Sodium channel protein type 2 subunit alpha (Scn2a) in Mus musculus

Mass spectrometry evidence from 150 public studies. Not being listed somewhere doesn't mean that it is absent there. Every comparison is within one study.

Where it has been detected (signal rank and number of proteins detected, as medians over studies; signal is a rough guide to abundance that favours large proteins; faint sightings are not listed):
  thalamus | no. 300 of 8800 (1 study)
  prefrontal cortex | no. 590 of 5600 (4 studies, 440 to 670)
  medial prefrontal cortex | no. 420 of 2400 (1 study)
  nucleus accumbens | no. 780 of 5400 (1 study)
  dentate gyrus | no. 650 of 3800 (2 studies, 600 to 710)
  corpus callosum | no. 790 of 5100 (2 studies, 610 to 970)
  brain | no. 840 of 5800 (35 studies, middle half 600 to 1200)
  mixed forebrain culture | no. 650 of 3300 (1 study)
  frontal cortex | no. 890 of 5400 (2 studies, 890 to 900)
  striatum | no. 900 of 5400 (8 studies, middle half 730 to 970)
  hippocampus | no. 820 of 4300 (38 studies, middle half 630 to 1100)
  cerebral cortex | no. 880 of 4500 (13 studies, middle half 690 to 1200)
  hippocampal neurons | no. 1200 of 8000 (1 study)
  cultured hippocampal neurons | no. 980 of 4400 (1 study)
  hypothalamus | no. 1100 of 5000 (8 studies, middle half 860 to 1200)
  cortex | no. 900 of 3400 (4 studies, 770 to 1000)
  cerebellum | no. 1100 of 4500 (10 studies, middle half 860 to 1400)
  forebrain | no. 1300 of 4700 (2 studies, 980 to 1500)
  Purkinje cells | no. 980 of 2600 (1 study)
  olfactory bulb | no. 1400 of 5200 (2 studies, 1200 to 1600)
  motor cortex | no. 980 of 2100 (1 study)
  hippocampal CA pyramidal cell layer | no. 1700 of 3800 (1 study)
  circle of Willis | no. 1900 of 4000 (1 study)
  brainstem | no. 2100 of 5000 (2 studies, 1800 to 2500)
  dentate gyrus granule cell layer | no. 1900 of 3700 (1 study)
  primary neurons | no. 3000 of 9200 (1 study)
  cortico-hippocampal neurons | no. 2100 of 3800 (1 study)
  spinal cord | no. 2500 of 5300 (2 studies, 1900 to 3100)
  quadriceps muscle | no. 2600 of 4000 (1 study)
  cortical neurons | no. 3600 of 6900 (3 studies, 1700 to 3700)
  midbrain | no. 3200 of 5100 (1 study)
  forebrain excitatory neurons | no. 3100 of 4700 (1 study)
  hippocampal graft (Homo sapiens with Mus musculus) | no. 4600 of 7600 (1 study)
  brain endothelial cells | no. 4500 of 7200 (1 study)

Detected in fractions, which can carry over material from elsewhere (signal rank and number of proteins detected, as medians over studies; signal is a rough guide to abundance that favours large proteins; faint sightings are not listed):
  brain, membranes | no. 110 of 3900 (3 studies, 100 to 980)
  forebrain, integral membranes | no. 130 of 1900 (1 study)
  brain, synaptic vesicles | no. 180 of 3100 (1 study)
  brain, synaptoneurosomes | no. 270 of 4300 (1 study)
  cerebral cortex, synaptoneurosomes | no. 360 of 5500 (2 studies, 230 to 490)
  cerebral cortex, synaptic membranes | no. 220 of 1100 (1 study)
  striatum synaptosomes, synaptosomes | no. 340 of 2500 (1 study)
  brain, extracellular vesicles | no. 400 of 2100 (3 studies, 180 to 690)
  striatum, synaptosomes | no. 780 of 7800 (1 study)
  hippocampus, autophagic vesicles | no. 460 of 1800 (1 study)
  cerebral cortex, synaptosomes | no. 1000 of 8100 (1 study)
  hippocampus, synaptosomes | no. 770 of 3100 (3 studies, 640 to 910)
  inferior colliculus, synaptosome-enriched P2 fraction | no. 1100 of 4700 (1 study)
  brain, mitochondria | no. 880 of 3100 (1 study)
  cerebral cortex, cytosol | no. 2000 of 8200 (1 study)

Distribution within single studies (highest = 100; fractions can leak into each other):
  brain 100, kidney 14, liver 12
  brain 100, liver 18, kidney 16
  brain 100, skeletal muscle 22
  dorsal spinal cord 100

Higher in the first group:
  4 weeks vs 1 week of age, in brain of C57BL/6J mice: 1.9× (n=9)
  P0 vs E17, in neocortex lysate of CD-1 mice: 2× (n=3)

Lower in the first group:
  insulin glargine vs vehicle, in Atm knockout, in cerebellum of adult mice: 1.6× (n=3)
  Mfn2 knockout vs control, at 8 weeks, in YFP-high sorted Purkinje neurons of mice: 2× (n=3)

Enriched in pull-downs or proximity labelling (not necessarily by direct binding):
  TH-Cre;Rosa26-TurboID biotinylated-protein pull-down vs wild-type without TurboID, in streptavidin pull-downs from brainstem of adult mice: 2× (n=3)
  APEX2 labeling vs APEX2-negative control, in streptavidin pull-downs from medial forebrain bundle of adult mice with APEX2 expressed in dopaminergic neurons: 4.6× (n=4)
  APEX2 labeling vs APEX2-negative control, in streptavidin pull-downs from striatum of adult mice with APEX2 expressed in dopaminergic neurons: quantified only in Str APEX2 (n=4)

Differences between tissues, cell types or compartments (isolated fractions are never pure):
  dorsal spinal cord vs dorsal root ganglia, in Mus musculus: quantified only in Spinal cord (n=6)
  kidney vs brain, in Mus musculus: 7.2× lower (n=2)
  kidney vs brain, in Mus musculus: 6.4× lower (n=2)
  liver vs brain, in Mus musculus: 8.7× lower (n=2)
  liver vs brain, in Mus musculus: 5.6× lower (n=2)

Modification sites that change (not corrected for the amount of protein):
  S1052+S1055 phosphorylation (B1AWN6): TrkC D240A;D242A knock-in vs wild type, in cortex of 4-6 week-old mice: 1.4× lower (n=4)
  S1931 phosphorylation (B1AWN6): TrkC D240A;D242A knock-in vs wild type, in cortex of 4-6 week-old mice: 1.4× higher (n=4)
  S1992 phosphorylation (B1AWN6): TrkC D240A;D242A knock-in vs wild type, in cortex of 4-6 week-old mice: 1.3× higher (n=4)
  S471 phosphorylation (B1AWN6): TrkC D240A;D242A knock-in vs wild type, in cortex of 4-6 week-old mice: 1.4× lower (n=4)
  S528 phosphorylation (B1AWN6): TrkC D240A;D242A knock-in vs wild type, in cortex of 4-6 week-old mice: 1.3× lower (n=4)
  S540 phosphorylation (B1AWN6): TrkC D240A;D242A knock-in vs wild type, in cortex of 4-6 week-old mice: 1.6× higher (n=4)
  S553 and/or S554 phosphorylation (B1AWN6): P301S (PS19) tauopathy model vs wild type, in brain (anterior left hemisphere) of mice: 1.8× higher (n=4)
  S554+S558 phosphorylation (B1AWN6): TrkC D240A;D242A knock-in vs wild type, in hippocampus of 4-week-old mice: 1.5× higher (n=4)
  S629 phosphorylation (B1AWN6): pilocarpine-induced status epilepticus vs mock treatment, both 4 h after, diazepam given to both, in hippocampus of adult male C57BL/6N mice: 1.4× higher (n=4)